Title: tardbp, TAR DNA-binding protein 43 in Danio rerio

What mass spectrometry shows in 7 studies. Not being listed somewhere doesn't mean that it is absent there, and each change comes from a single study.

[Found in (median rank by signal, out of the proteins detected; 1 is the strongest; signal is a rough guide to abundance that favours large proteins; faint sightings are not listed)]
- embryo [rank 760 of 7700 (1 study)]
- larva [rank 470 of 1300 (1 study)]
- endothelial cells [rank 840 of 2000 (1 study)]
- larval trunk [rank 1400 of 5700 (1 study)]
- atrium [rank 1600 of 5300 (1 study)]
- eye [rank 1300 of 2700 (1 study)]
- ventricle [rank 1800 of 5000 (1 study)]
- liver [rank 3200 of 5200 (1 study)]